**Vaccinia virus OPG079 (Protein OPG079)**

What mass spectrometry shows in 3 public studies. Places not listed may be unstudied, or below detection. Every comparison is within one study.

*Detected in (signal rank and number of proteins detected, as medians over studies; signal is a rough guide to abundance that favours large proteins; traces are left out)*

HFFF-TERT fibroblasts (Homo sapiens with Vaccinia virus) — rank 130 of 7200 (1 study)

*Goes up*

human HFFF-TERT fibroblasts; vaccinia virus 4 h vs 18 h mock: 3.4× (n=3)
human HFFF-TERT fibroblasts; vaccinia virus 6 h vs 18 h mock: 6.9× (n=3)
human HFFF-TERT fibroblasts; vaccinia virus 8 h vs 18 h mock: 9.3× (n=3)
human HFFF-TERT fibroblasts; vaccinia virus 12 h vs 18 h mock: 12× (n=3); this study has 2 more such comparisons
human HFFF-TERT fibroblasts, cell-surface glycoprotein enrichment; vaccinia virus infection (18 h) vs mock: 5× (n=2)
human PANC-1 pancreatic carcinoma cells; vvDD-IL15 vaccinia virus infection vs mock: 9.6× (n=4)
human PANC-1 pancreatic carcinoma cells; vvDD-IL2 vaccinia virus infection vs mock: 6.8× (n=4)

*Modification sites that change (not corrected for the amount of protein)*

S12 phosphorylation (P12923): human PANC-1 pancreatic carcinoma cells; vvDD-IL2 vaccinia virus infection vs mock: 4.6× higher (n=4)
S19 phosphorylation (P12923): human PANC-1 pancreatic carcinoma cells; vvDD-IL2 vaccinia virus infection vs mock: 2.4× higher (n=4)
S227 phosphorylation (P12923): human PANC-1 pancreatic carcinoma cells; vvDD-IL2 vaccinia virus infection vs mock: 2.9× higher (n=4)
S260 phosphorylation (P12923): human PANC-1 pancreatic carcinoma cells; vvDD-IL2 vaccinia virus infection vs mock: 17× higher (n=4)